# SPAC25B8.09, Uncharacterized methyltransferase C25B8.09, Schizosaccharomyces pombe

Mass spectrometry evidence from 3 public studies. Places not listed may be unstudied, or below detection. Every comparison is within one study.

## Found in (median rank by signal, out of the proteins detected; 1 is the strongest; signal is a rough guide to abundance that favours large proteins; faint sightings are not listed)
cultured cells  #1300 of 3000 (2 studies, 1300 to 1400)

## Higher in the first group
Schizosaccharomyces pombe whole-cell lysates; phosphate-free medium for 8 h vs before starvation: 1.7-fold
Schizosaccharomyces pombe whole-cell lysates; phosphate-free medium for 12 h vs before starvation: 1.8-fold
Schizosaccharomyces pombe whole-cell lysates; phosphate-free medium for 24 h vs before starvation: 1.6-fold